Whole-cell proteome of untreated human PeTa Merkel cell carcinoma cells [1-262 of 3669]

PeTa is a human Merkel cell carcinoma cell line. Merkel cell carcinoma is an aggressive neuroendocrine skin cancer that often evades the immune system by lowering HLA class I antigen presentation. These untreated cells were the control in a study testing whether DZNeP re-activates genes silenced by the Polycomb methyltransferase EZH2. DZNeP depletes EZH2, which deposits the repressive H3K27me3 histone mark. Whole-cell lysates were digested and measured by label-free mass spectrometry.

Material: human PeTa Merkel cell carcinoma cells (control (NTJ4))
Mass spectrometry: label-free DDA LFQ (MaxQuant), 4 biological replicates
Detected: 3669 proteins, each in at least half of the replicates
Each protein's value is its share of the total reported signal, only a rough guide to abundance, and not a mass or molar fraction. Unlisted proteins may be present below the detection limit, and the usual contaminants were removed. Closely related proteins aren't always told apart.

{"gene": "GAPDH", "name": "Glyceraldehyde-3-phosphate dehydrogenase", "abundance (%)": 2.1}
{"gene": "TUBB4B", "name": "Tubulin beta-4B chain", "abundance (%)": 2.1}
{"gene": "TUBA1A/TUBA3D/TUBA3C/…", "name": "Tubulin alpha-1A chain", "abundance (%)": 1.7}
{"gene": "ENO1", "name": "Alpha-enolase", "abundance (%)": 1.5}
{"gene": "H2AC14/H2AC12/H2AJ/…", "name": "Histone H2A type 1-J", "abundance (%)": 1.5}
{"gene": "H2BC13/H2BC14/H2BC15/…", "name": "Histone H2B type 1-L", "abundance (%)": 1.4}
{"gene": "ACTB", "name": "Actin, cytoplasmic 1", "abundance (%)": 1.3}
{"gene": "TPI1", "name": "Triosephosphate isomerase", "abundance (%)": 1.2}
{"gene": "H4C1", "name": "Histone H4", "abundance (%)": 1.2}
{"gene": "HSPA8", "name": "Heat shock cognate 71 kDa protein", "abundance (%)": 0.95}
{"gene": "EEF1A1/EEF1A1P5", "name": "Elongation factor 1-alpha 1", "abundance (%)": 0.94}
{"gene": "PGK1", "name": "Phosphoglycerate kinase 1", "abundance (%)": 0.93}
{"gene": "HSP90AA1", "name": "Heat shock protein HSP 90-alpha", "abundance (%)": 0.91}
{"gene": "LDHA", "name": "L-lactate dehydrogenase A chain", "abundance (%)": 0.8}
{"gene": "PPIA", "name": "Peptidyl-prolyl cis-trans isomerase A", "abundance (%)": 0.69}
{"gene": "PRKDC", "name": "DNA-dependent protein kinase catalytic subunit", "abundance (%)": 0.68}
{"gene": "HNRNPA2B1", "name": "Heterogeneous nuclear ribonucleoproteins A2/B1", "abundance (%)": 0.67}
{"gene": "ALDOA", "name": "Fructose-bisphosphate aldolase A", "abundance (%)": 0.67}
{"gene": "HSPD1", "name": "60 kDa heat shock protein, mitochondrial", "abundance (%)": 0.65}
{"gene": "PKM", "name": "Pyruvate kinase PKM", "abundance (%)": 0.58}
{"gene": "YWHAE", "name": "14-3-3 protein epsilon", "abundance (%)": 0.58}
{"gene": "GPI", "name": "Glucose-6-phosphate isomerase", "abundance (%)": 0.56}
{"gene": "HNRNPK", "name": "Heterogeneous nuclear ribonucleoprotein K", "abundance (%)": 0.55}
{"gene": "EEF2", "name": "Elongation factor 2", "abundance (%)": 0.54}
{"gene": "HMGB1/HMGB1P1", "name": "High mobility group protein B1", "abundance (%)": 0.51}
{"gene": "ATP5F1B", "name": "ATP synthase F(1) complex subunit beta, mitochondrial", "abundance (%)": 0.51}
{"gene": "CKB", "name": "Creatine kinase B-type", "abundance (%)": 0.5}
{"gene": "HNRNPU", "name": "Heterogeneous nuclear ribonucleoprotein U", "abundance (%)": 0.5}
{"gene": "CSE1L", "name": "Exportin-2", "abundance (%)": 0.47}
{"gene": "PTBP1", "name": "Polypyrimidine tract-binding protein 1", "abundance (%)": 0.47}
{"gene": "DYNC1H1", "name": "Cytoplasmic dynein 1 heavy chain 1", "abundance (%)": 0.46}
{"gene": "CFL1", "name": "Cofilin-1", "abundance (%)": 0.45}
{"gene": "HSPA1B/HSPA1A", "name": "Heat shock 70 kDa protein 1B", "abundance (%)": 0.45}
{"gene": "PRDX2", "name": "Peroxiredoxin-2", "abundance (%)": 0.43}
{"gene": "TUBB", "name": "Tubulin beta chain", "abundance (%)": 0.41}
{"gene": "HNRNPA1/HNRNPA1L2", "name": "Heterogeneous nuclear ribonucleoprotein A1", "abundance (%)": 0.41}
{"gene": "YWHAZ", "name": "14-3-3 protein zeta/delta", "abundance (%)": 0.41}
{"gene": "MDH2", "name": "Malate dehydrogenase, mitochondrial", "abundance (%)": 0.39}
{"gene": "CALM3/CALM2/CALM1", "name": "Calmodulin-3", "abundance (%)": 0.39}
{"gene": "ATP5F1A", "name": "ATP synthase F(1) complex subunit alpha, mitochondrial", "abundance (%)": 0.37}
{"gene": "XRCC6", "name": "X-ray repair cross-complementing protein 6", "abundance (%)": 0.36}
{"gene": "DDX39B", "name": "Spliceosome RNA helicase DDX39B", "abundance (%)": 0.35}
{"gene": "ENO2", "name": "Gamma-enolase", "abundance (%)": 0.35}
{"gene": "NCL", "name": "Nucleolin", "abundance (%)": 0.35}
{"gene": "GSTP1", "name": "Glutathione S-transferase P", "abundance (%)": 0.34}
{"gene": "UBA1", "name": "Ubiquitin-like modifier-activating enzyme 1", "abundance (%)": 0.34}
{"gene": "HNRNPR", "name": "Heterogeneous nuclear ribonucleoprotein R", "abundance (%)": 0.34}
{"gene": "HSPA2", "name": "Heat shock-related 70 kDa protein 2", "abundance (%)": 0.33}
{"gene": "TUBB2B", "name": "Tubulin beta-2B chain", "abundance (%)": 0.33}
{"gene": "SLC25A6", "name": "ADP/ATP translocase 3", "abundance (%)": 0.33}
{"gene": "HMGB2", "name": "High mobility group protein B2", "abundance (%)": 0.32}
{"gene": "IDH2", "name": "Isocitrate dehydrogenase [NADP], mitochondrial", "abundance (%)": 0.3}
{"gene": "XRCC5", "name": "X-ray repair cross-complementing protein 5", "abundance (%)": 0.29}
{"gene": "HSP90AB1", "name": "Heat shock protein HSP 90-beta", "abundance (%)": 0.29}
{"gene": "HNRNPM", "name": "Heterogeneous nuclear ribonucleoprotein M", "abundance (%)": 0.29}
{"gene": "LMNA", "name": "Prelamin-A/C", "abundance (%)": 0.29}
{"gene": "NPM1", "name": "Nucleophosmin", "abundance (%)": 0.29}
{"gene": "HNRNPA3", "name": "Heterogeneous nuclear ribonucleoprotein A3", "abundance (%)": 0.29}
{"gene": "HNRNPC/HNRNPCL4/HNRNPCL1/…", "name": "Heterogeneous nuclear ribonucleoproteins C1/C2", "abundance (%)": 0.28}
{"gene": "EZR", "name": "Ezrin", "abundance (%)": 0.28}
{"gene": "HNRNPD", "name": "Heterogeneous nuclear ribonucleoprotein D0", "abundance (%)": 0.27}
{"gene": "H3C15", "name": "Histone H3.2", "abundance (%)": 0.27}
{"gene": "UCHL1", "name": "Ubiquitin carboxyl-terminal hydrolase isozyme L1", "abundance (%)": 0.27}
{"gene": "CLTC", "name": "Clathrin heavy chain 1", "abundance (%)": 0.27}
{"gene": "STMN1", "name": "Stathmin", "abundance (%)": 0.27}
{"gene": "ACTN4", "name": "Alpha-actinin-4", "abundance (%)": 0.26}
{"gene": "HNRNPL", "name": "Heterogeneous nuclear ribonucleoprotein L", "abundance (%)": 0.26}
{"gene": "SPTAN1", "name": "Spectrin alpha chain, non-erythrocytic 1", "abundance (%)": 0.26}
{"gene": "NASP", "name": "Nuclear autoantigenic sperm protein", "abundance (%)": 0.26}
{"gene": "SET/SETSIP", "name": "Protein SET", "abundance (%)": 0.25}
{"gene": "SFPQ", "name": "Splicing factor, proline- and glutamine-rich", "abundance (%)": 0.24}
{"gene": "TRIM28", "name": "Transcription intermediary factor 1-beta", "abundance (%)": 0.24}
{"gene": "MIF", "name": "Macrophage migration inhibitory factor", "abundance (%)": 0.23}
{"gene": "HSP90B1", "name": "Endoplasmin", "abundance (%)": 0.23}
{"gene": "PGAM1", "name": "Phosphoglycerate mutase 1", "abundance (%)": 0.23}
{"gene": "MCM7", "name": "DNA replication licensing factor MCM7", "abundance (%)": 0.23}
{"gene": "PDIA3", "name": "Protein disulfide-isomerase A3", "abundance (%)": 0.23}
{"gene": "ILF3", "name": "Interleukin enhancer-binding factor 3", "abundance (%)": 0.22}
{"gene": "RAN", "name": "GTP-binding nuclear protein Ran", "abundance (%)": 0.22}
{"gene": "CALR", "name": "Calreticulin", "abundance (%)": 0.21}
{"gene": "GDI2", "name": "Rab GDP dissociation inhibitor beta", "abundance (%)": 0.21}
{"gene": "MCM3", "name": "DNA replication licensing factor MCM3", "abundance (%)": 0.21}
{"gene": "P4HB", "name": "Protein disulfide-isomerase", "abundance (%)": 0.21}
{"gene": "CCT4", "name": "T-complex protein 1 subunit delta", "abundance (%)": 0.21}
{"gene": "GOT2", "name": "Aspartate aminotransferase, mitochondrial", "abundance (%)": 0.21}
{"gene": "CCER2", "name": "Coiled-coil domain-containing glutamate-rich protein 2", "abundance (%)": 0.21}
{"gene": "GANAB", "name": "Neutral alpha-glucosidase AB", "abundance (%)": 0.2}
{"gene": "LDHB", "name": "L-lactate dehydrogenase B chain", "abundance (%)": 0.2}
{"gene": "MTHFD1", "name": "C-1-tetrahydrofolate synthase, cytoplasmic", "abundance (%)": 0.2}
{"gene": "CCT3", "name": "T-complex protein 1 subunit gamma", "abundance (%)": 0.2}
{"gene": "VCP", "name": "Transitional endoplasmic reticulum ATPase", "abundance (%)": 0.2}
{"gene": "DHX9", "name": "ATP-dependent RNA helicase A", "abundance (%)": 0.2}
{"gene": "PCBP1", "name": "Poly(rC)-binding protein 1", "abundance (%)": 0.2}
{"gene": "ACTA1/ACTC1/ACTG2/…", "name": "Actin, alpha skeletal muscle", "abundance (%)": 0.2}
{"gene": "CCT2", "name": "T-complex protein 1 subunit beta", "abundance (%)": 0.2}
{"gene": "PARP1", "name": "Poly [ADP-ribose] polymerase 1", "abundance (%)": 0.19}
{"gene": "CCT5", "name": "T-complex protein 1 subunit epsilon", "abundance (%)": 0.19}
{"gene": "KRT8", "name": "Keratin, type II cytoskeletal 8", "abundance (%)": 0.19}
{"gene": "ANXA5", "name": "Annexin A5", "abundance (%)": 0.19}
{"gene": "EIF4A1", "name": "Eukaryotic initiation factor 4A-I", "abundance (%)": 0.19}
{"gene": "PFN1", "name": "Profilin-1", "abundance (%)": 0.19}
{"gene": "MCM4", "name": "DNA replication licensing factor MCM4", "abundance (%)": 0.19}
{"gene": "MYH9", "name": "Myosin-9", "abundance (%)": 0.18}
{"gene": "SNRNP200", "name": "U5 small nuclear ribonucleoprotein 200 kDa helicase", "abundance (%)": 0.18}
{"gene": "LMNB1", "name": "Lamin-B1", "abundance (%)": 0.18}
{"gene": "DPYSL3", "name": "Dihydropyrimidinase-related protein 3", "abundance (%)": 0.18}
{"gene": "EEF1A2", "name": "Elongation factor 1-alpha 2", "abundance (%)": 0.18}
{"gene": "DDX17", "name": "Probable ATP-dependent RNA helicase DDX17", "abundance (%)": 0.18}
{"gene": "KPNB1", "name": "Importin subunit beta-1", "abundance (%)": 0.18}
{"gene": "MCM5", "name": "DNA replication licensing factor MCM5", "abundance (%)": 0.17}
{"gene": "HNRNPF", "name": "Heterogeneous nuclear ribonucleoprotein F", "abundance (%)": 0.17}
{"gene": "LRPPRC", "name": "Leucine-rich PPR motif-containing protein, mitochondrial", "abundance (%)": 0.17}
{"gene": "CAND1", "name": "Cullin-associated NEDD8-dissociated protein 1", "abundance (%)": 0.17}
{"gene": "PHGDH", "name": "D-3-phosphoglycerate dehydrogenase", "abundance (%)": 0.17}
{"gene": "ATP1A1", "name": "Sodium/potassium-transporting ATPase subunit alpha-1", "abundance (%)": 0.17}
{"gene": "AHCY", "name": "Adenosylhomocysteinase", "abundance (%)": 0.17}
{"gene": "PCNA", "name": "Proliferating cell nuclear antigen", "abundance (%)": 0.17}
{"gene": "CHGA", "name": "Chromogranin-A", "abundance (%)": 0.17}
{"gene": "CCT8", "name": "T-complex protein 1 subunit theta", "abundance (%)": 0.17}
{"gene": "RPN1", "name": "Dolichyl-diphosphooligosaccharide--protein glycosyltransferase subunit 1", "abundance (%)": 0.17}
{"gene": "MATR3", "name": "Matrin-3", "abundance (%)": 0.17}
{"gene": "CCT6A", "name": "T-complex protein 1 subunit zeta", "abundance (%)": 0.17}
{"gene": "HSPA5", "name": "Endoplasmic reticulum chaperone BiP", "abundance (%)": 0.17}
{"gene": "PA2G4", "name": "Proliferation-associated protein 2G4", "abundance (%)": 0.17}
{"gene": "PRPF8", "name": "Pre-mRNA-processing-splicing factor 8", "abundance (%)": 0.16}
{"gene": "APEX1", "name": "DNA repair nuclease/redox regulator APEX1", "abundance (%)": 0.16}
{"gene": "HSPA9", "name": "Stress-70 protein, mitochondrial", "abundance (%)": 0.16}
{"gene": "MCM6", "name": "DNA replication licensing factor MCM6", "abundance (%)": 0.16}
{"gene": "RPS27A/UBA52/UBB/…", "name": "Ubiquitin-ribosomal protein eS31 fusion protein", "abundance (%)": 0.16}
{"gene": "TAGLN2", "name": "Transgelin-2", "abundance (%)": 0.16}
{"gene": "ECHS1", "name": "Enoyl-CoA hydratase, mitochondrial", "abundance (%)": 0.15}
{"gene": "XPO1", "name": "Exportin-1", "abundance (%)": 0.15}
{"gene": "MCM2", "name": "DNA replication licensing factor MCM2", "abundance (%)": 0.15}
{"gene": "ILF2", "name": "Interleukin enhancer-binding factor 2", "abundance (%)": 0.14}
{"gene": "VDAC2", "name": "Non-selective voltage-gated ion channel VDAC2", "abundance (%)": 0.14}
{"gene": "RCC2", "name": "Protein RCC2", "abundance (%)": 0.14}
{"gene": "HSPE1", "name": "10 kDa heat shock protein, mitochondrial", "abundance (%)": 0.14}
{"gene": "TCP1", "name": "T-complex protein 1 subunit alpha", "abundance (%)": 0.14}
{"gene": "PEBP1", "name": "Phosphatidylethanolamine-binding protein 1", "abundance (%)": 0.14}
{"gene": "SOD1", "name": "Superoxide dismutase [Cu-Zn]", "abundance (%)": 0.14}
{"gene": "ACO2", "name": "Aconitate hydratase, mitochondrial", "abundance (%)": 0.13}
{"gene": "TALDO1", "name": "Transaldolase", "abundance (%)": 0.13}
{"gene": "RPSA", "name": "Small ribosomal subunit protein uS2", "abundance (%)": 0.13}
{"gene": "CANX", "name": "Calnexin", "abundance (%)": 0.13}
{"gene": "HNRNPDL", "name": "Heterogeneous nuclear ribonucleoprotein D-like", "abundance (%)": 0.13}
{"gene": "EFTUD2", "name": "116 kDa U5 small nuclear ribonucleoprotein component", "abundance (%)": 0.13}
{"gene": "TUBB8/TUBB8B", "name": "Tubulin beta-8 chain", "abundance (%)": 0.13}
{"gene": "CD44", "name": "CD44 antigen", "abundance (%)": 0.13}
{"gene": "KHSRP", "name": "Far upstream element-binding protein 2", "abundance (%)": 0.13}
{"gene": "PABPC1", "name": "Polyadenylate-binding protein 1", "abundance (%)": 0.13}
{"gene": "TKT", "name": "Transketolase", "abundance (%)": 0.12}
{"gene": "ACLY", "name": "ATP-citrate synthase", "abundance (%)": 0.12}
{"gene": "MDH1", "name": "Malate dehydrogenase, cytoplasmic", "abundance (%)": 0.12}
{"gene": "DHX15", "name": "ATP-dependent RNA helicase DHX15", "abundance (%)": 0.12}
{"gene": "SYNCRIP", "name": "Heterogeneous nuclear ribonucleoprotein Q", "abundance (%)": 0.12}
{"gene": "UQCRC1", "name": "Cytochrome b-c1 complex subunit 1, mitochondrial", "abundance (%)": 0.12}
{"gene": "UBA2", "name": "SUMO-activating enzyme subunit 2", "abundance (%)": 0.12}
{"gene": "SF3B1", "name": "Splicing factor 3B subunit 1", "abundance (%)": 0.12}
{"gene": "HNRNPA0", "name": "Heterogeneous nuclear ribonucleoprotein A0", "abundance (%)": 0.12}
{"gene": "CCT7", "name": "T-complex protein 1 subunit eta", "abundance (%)": 0.12}
{"gene": "NDRG1", "name": "Protein NDRG1", "abundance (%)": 0.12}
{"gene": "TPR", "name": "Nucleoprotein TPR", "abundance (%)": 0.11}
{"gene": "TXN", "name": "Thioredoxin", "abundance (%)": 0.11}
{"gene": "PHB1", "name": "Prohibitin 1", "abundance (%)": 0.11}
{"gene": "H1-2", "name": "Histone H1.2", "abundance (%)": 0.11}
{"gene": "NONO", "name": "Non-POU domain-containing octamer-binding protein", "abundance (%)": 0.11}
{"gene": "SDHA", "name": "Succinate dehydrogenase [ubiquinone] flavoprotein subunit, mitochondrial", "abundance (%)": 0.11}
{"gene": "PHB2", "name": "Prohibitin-2", "abundance (%)": 0.11}
{"gene": "CYCS", "name": "Cytochrome c", "abundance (%)": 0.11}
{"gene": "PARK7", "name": "Parkinson disease protein 7", "abundance (%)": 0.11}
{"gene": "H2BC21/H2BC3/H2BC17/…", "name": "Histone H2B type 2-E", "abundance (%)": 0.11}
{"gene": "GTF2I", "name": "General transcription factor II-I", "abundance (%)": 0.1}
{"gene": "EPRS1", "name": "Bifunctional glutamate/proline--tRNA ligase", "abundance (%)": 0.1}
{"gene": "PRKCSH", "name": "Glucosidase 2 subunit beta", "abundance (%)": 0.1}
{"gene": "ACAA2", "name": "3-ketoacyl-CoA thiolase, mitochondrial", "abundance (%)": 0.1}
{"gene": "SRSF3", "name": "Serine/arginine-rich splicing factor 3", "abundance (%)": 0.1}
{"gene": "SYNE2", "name": "Nesprin-2", "abundance (%)": 0.1}
{"gene": "RACK1", "name": "Small ribosomal subunit protein RACK1", "abundance (%)": 0.1}
{"gene": "TUBA1B", "name": "Tubulin alpha-1B chain", "abundance (%)": 0.1}
{"gene": "PPA1", "name": "Inorganic pyrophosphatase", "abundance (%)": 0.1}
{"gene": "RBMX", "name": "RNA-binding motif protein, X chromosome", "abundance (%)": 0.099}
{"gene": "PRDX1", "name": "Peroxiredoxin-1", "abundance (%)": 0.099}
{"gene": "PCBP2", "name": "Poly(rC)-binding protein 2", "abundance (%)": 0.099}
{"gene": "RPS12", "name": "Small ribosomal subunit protein eS12", "abundance (%)": 0.098}
{"gene": "FLNB", "name": "Filamin-B", "abundance (%)": 0.096}
{"gene": "SPTBN1", "name": "Spectrin beta chain, non-erythrocytic 1", "abundance (%)": 0.096}
{"gene": "CLIC1", "name": "Chloride intracellular channel protein 1", "abundance (%)": 0.095}
{"gene": "DDB1", "name": "DNA damage-binding protein 1", "abundance (%)": 0.095}
{"gene": "CRABP1", "name": "Cellular retinoic acid-binding protein 1", "abundance (%)": 0.095}
{"gene": "RPL4", "name": "Large ribosomal subunit protein uL4", "abundance (%)": 0.095}
{"gene": "FARSB", "name": "Phenylalanine--tRNA ligase beta subunit", "abundance (%)": 0.095}
{"gene": "ANP32A", "name": "Acidic leucine-rich nuclear phosphoprotein 32 family member A", "abundance (%)": 0.094}
{"gene": "SMC1A", "name": "Structural maintenance of chromosomes protein 1A", "abundance (%)": 0.093}
{"gene": "HNRNPH1", "name": "Heterogeneous nuclear ribonucleoprotein H", "abundance (%)": 0.092}
{"gene": "FKBP3", "name": "Peptidyl-prolyl cis-trans isomerase FKBP3", "abundance (%)": 0.092}
{"gene": "GGH", "name": "Gamma-glutamyl hydrolase", "abundance (%)": 0.091}
{"gene": "CHD4", "name": "Chromodomain-helicase-DNA-binding protein 4", "abundance (%)": 0.09}
{"gene": "IQGAP1", "name": "Ras GTPase-activating-like protein IQGAP1", "abundance (%)": 0.09}
{"gene": "FSCN1", "name": "Fascin", "abundance (%)": 0.089}
{"gene": "HNRNPUL2", "name": "Heterogeneous nuclear ribonucleoprotein U-like protein 2", "abundance (%)": 0.089}
{"gene": "FABP5", "name": "Fatty acid-binding protein 5", "abundance (%)": 0.089}
{"gene": "TUFM", "name": "Elongation factor Tu, mitochondrial", "abundance (%)": 0.087}
{"gene": "DBI", "name": "Acyl-CoA-binding protein", "abundance (%)": 0.087}
{"gene": "SF3A1", "name": "Splicing factor 3A subunit 1", "abundance (%)": 0.087}
{"gene": "PAICS", "name": "Bifunctional phosphoribosylaminoimidazole carboxylase/phosphoribosylaminoimidazole succinocarboxamide synthetase", "abundance (%)": 0.086}
{"gene": "RPS3", "name": "Small ribosomal subunit protein uS3", "abundance (%)": 0.086}
{"gene": "HADH", "name": "Hydroxyacyl-coenzyme A dehydrogenase, mitochondrial", "abundance (%)": 0.086}
{"gene": "PRPF19", "name": "Pre-mRNA-processing factor 19", "abundance (%)": 0.086}
{"gene": "LMNB2", "name": "Lamin-B2", "abundance (%)": 0.086}
{"gene": "UQCRC2", "name": "Cytochrome b-c1 complex subunit 2, mitochondrial", "abundance (%)": 0.086}
{"gene": "TUBB3", "name": "Tubulin beta-3 chain", "abundance (%)": 0.086}
{"gene": "GLO1", "name": "Lactoylglutathione lyase", "abundance (%)": 0.086}
{"gene": "DEK", "name": "Protein DEK", "abundance (%)": 0.086}
{"gene": "RBBP7", "name": "Histone-binding protein RBBP7", "abundance (%)": 0.085}
{"gene": "ECH1", "name": "Delta(3,5)-Delta(2,4)-dienoyl-CoA isomerase, mitochondrial", "abundance (%)": 0.084}
{"gene": "FH", "name": "Fumarate hydratase, mitochondrial", "abundance (%)": 0.084}
{"gene": "NPEPPS", "name": "Puromycin-sensitive aminopeptidase", "abundance (%)": 0.084}
{"gene": "PPP1CB", "name": "Serine/threonine-protein phosphatase PP1-beta catalytic subunit", "abundance (%)": 0.083}
{"gene": "ACAT2", "name": "Acetyl-CoA acetyltransferase, cytosolic", "abundance (%)": 0.083}
{"gene": "ELAVL1", "name": "ELAV-like protein 1", "abundance (%)": 0.082}
{"gene": "MYH10", "name": "Myosin-10", "abundance (%)": 0.081}
{"gene": "MSH6", "name": "DNA mismatch repair protein Msh6", "abundance (%)": 0.08}
{"gene": "LARS1", "name": "Leucine--tRNA ligase, cytoplasmic", "abundance (%)": 0.08}
{"gene": "VARS1", "name": "Valine--tRNA ligase", "abundance (%)": 0.08}
{"gene": "AARS1", "name": "Alanine--tRNA ligase, cytoplasmic", "abundance (%)": 0.08}
{"gene": "API5", "name": "Apoptosis inhibitor 5", "abundance (%)": 0.079}
{"gene": "PSIP1", "name": "PC4 and SFRS1-interacting protein", "abundance (%)": 0.079}
{"gene": "DPYSL5", "name": "Dihydropyrimidinase-related protein 5", "abundance (%)": 0.078}
{"gene": "MAP1B", "name": "Microtubule-associated protein 1B", "abundance (%)": 0.078}
{"gene": "YWHAQ", "name": "14-3-3 protein theta", "abundance (%)": 0.078}
{"gene": "SF3B3", "name": "Splicing factor 3B subunit 3", "abundance (%)": 0.077}
{"gene": "EEF1G", "name": "Elongation factor 1-gamma", "abundance (%)": 0.077}
{"gene": "HNRNPH3", "name": "Heterogeneous nuclear ribonucleoprotein H3", "abundance (%)": 0.077}
{"gene": "DLD", "name": "Dihydrolipoyl dehydrogenase, mitochondrial", "abundance (%)": 0.076}
{"gene": "CPE", "name": "Carboxypeptidase E", "abundance (%)": 0.076}
{"gene": "PNP", "name": "Purine nucleoside phosphorylase", "abundance (%)": 0.076}
{"gene": "CLIC4", "name": "Chloride intracellular channel protein 4", "abundance (%)": 0.076}
{"gene": "RANBP1", "name": "Ran-specific GTPase-activating protein", "abundance (%)": 0.076}
{"gene": "EIF5A/EIF5AL1", "name": "Eukaryotic translation initiation factor 5A-1", "abundance (%)": 0.075}
{"gene": "PRDX5", "name": "Peroxiredoxin-5, mitochondrial", "abundance (%)": 0.075}
{"gene": "FKBP4", "name": "Peptidyl-prolyl cis-trans isomerase FKBP4", "abundance (%)": 0.075}
{"gene": "KRT20", "name": "Keratin, type I cytoskeletal 20", "abundance (%)": 0.075}
{"gene": "KTN1", "name": "Kinectin", "abundance (%)": 0.074}
{"gene": "PSME1", "name": "Proteasome activator complex subunit 1", "abundance (%)": 0.074}
{"gene": "HYOU1", "name": "Hypoxia up-regulated protein 1", "abundance (%)": 0.074}
{"gene": "KHDRBS1", "name": "KH domain-containing, RNA-binding, signal transduction-associated protein 1", "abundance (%)": 0.074}
{"gene": "RPLP2", "name": "Large ribosomal subunit protein P2", "abundance (%)": 0.074}
{"gene": "SLC25A5", "name": "ADP/ATP translocase 2", "abundance (%)": 0.074}
{"gene": "STIP1", "name": "Stress-induced-phosphoprotein 1", "abundance (%)": 0.073}
{"gene": "PTGES3", "name": "Prostaglandin E synthase 3", "abundance (%)": 0.073}
{"gene": "DDX1", "name": "ATP-dependent RNA helicase DDX1", "abundance (%)": 0.073}
{"gene": "RPL3", "name": "Large ribosomal subunit protein uL3", "abundance (%)": 0.073}
{"gene": "ETFA", "name": "Electron transfer flavoprotein subunit alpha, mitochondrial", "abundance (%)": 0.071}
{"gene": "COX5A", "name": "Cytochrome c oxidase subunit 5A, mitochondrial", "abundance (%)": 0.071}
{"gene": "RPS3A", "name": "Small ribosomal subunit protein eS1", "abundance (%)": 0.07}
{"gene": "PSPC1", "name": "Paraspeckle component 1", "abundance (%)": 0.07}
{"gene": "ALYREF", "name": "THO complex subunit 4", "abundance (%)": 0.07}
{"gene": "TOP1", "name": "DNA topoisomerase 1", "abundance (%)": 0.07}
{"gene": "NDUFS1", "name": "NADH-ubiquinone oxidoreductase 75 kDa subunit, mitochondrial", "abundance (%)": 0.07}
{"gene": "CS", "name": "Citrate synthase, mitochondrial", "abundance (%)": 0.07}
{"gene": "RPLP1", "name": "Large ribosomal subunit protein P1", "abundance (%)": 0.07}
{"gene": "SAE1", "name": "SUMO-activating enzyme subunit 1", "abundance (%)": 0.069}

Glycolytic enzymes (GAPDH, ENO1, TPI1, PGK1, LDHA, ALDOA), tubulins, actin, core histones and chaperones dominate the top of the list, as expected for a proliferating cultured line. Gamma-enolase (ENO2) and creatine kinase B are prominent, in keeping with the neuroendocrine character of Merkel cell carcinoma.